Title: LOC100191400 – Eukaryotic aspartyl protease family protein, Zea mays [B4F8P0]

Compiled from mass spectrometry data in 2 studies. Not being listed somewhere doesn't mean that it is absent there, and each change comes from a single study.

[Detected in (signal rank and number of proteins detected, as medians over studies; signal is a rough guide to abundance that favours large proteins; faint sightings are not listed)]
  leaf  rank 230 of 1500 (1 study)

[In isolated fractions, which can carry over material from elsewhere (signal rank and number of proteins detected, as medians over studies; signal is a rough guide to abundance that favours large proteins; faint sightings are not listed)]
  leaf, depleted of abundant proteins  rank 280 of 2100 (1 study)

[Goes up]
  roots of popcorn maize seedlings of the osmotic-sensitive inbred line 1877-3 | PEG osmotic stress vs control in sensitive line | 6.7× (n=3)

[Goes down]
  leaves of popcorn maize seedlings of the osmotic-sensitive inbred line 1877-3 | PEG osmotic stress vs control in sensitive line | 2.5× (n=3)